**TP53I11, Tumor protein p53-inducible protein 11, Gallus gallus**

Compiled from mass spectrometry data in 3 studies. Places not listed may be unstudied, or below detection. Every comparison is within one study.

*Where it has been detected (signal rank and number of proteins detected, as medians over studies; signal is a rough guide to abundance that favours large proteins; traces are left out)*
• chondrogenic micromass culture — no. 3600 of 5900 (1 study)
• midbrain — no. 3700 of 5800 (1 study)

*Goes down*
• chondrogenic micromass cultures from chicken embryonic limb bud chondroprogenitor cells | day 15 vs day 1 of chondrogenic culture | quantified only in Day 1 (n=3)
• chondrogenic micromass cultures from chicken embryonic limb bud chondroprogenitor cells | day 6 vs day 1 of chondrogenic culture | quantified only in Day 1 (n=3)

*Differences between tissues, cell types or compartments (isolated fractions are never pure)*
• Gallus gallus embryo cells | migrasomes (collagen) vs cell body | 1.7-fold higher (n=3)